**CHLRE_16g673729v5 (Uncharacterized protein), Chlamydomonas reinhardtii**

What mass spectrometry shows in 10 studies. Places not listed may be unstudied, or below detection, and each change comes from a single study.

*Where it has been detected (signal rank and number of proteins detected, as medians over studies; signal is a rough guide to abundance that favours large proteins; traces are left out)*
• cultured cells	no. 840 of 2700 (9 studies, middle half 560 to 1100)

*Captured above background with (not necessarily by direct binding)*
• uL5c-HA pull-down vs untagged control, both after 15 min at 40 °C [anti-HA pull-downs of plastid ribosomes (uL5c-HA) from Chlamydomonas reinhardtii CC-1690 cells vs anti-HA pull-downs from Chlamydomonas reinhardtii CC-1690 cells without HA-tagged protein]: 4.2-fold (n=3)
• uL5c-HA pull-down vs untagged control, both after 180 min at 40 °C [anti-HA pull-downs of plastid ribosomes (uL5c-HA) from Chlamydomonas reinhardtii CC-1690 cells vs anti-HA pull-downs from Chlamydomonas reinhardtii CC-1690 cells without HA-tagged protein]: 23-fold (n=3)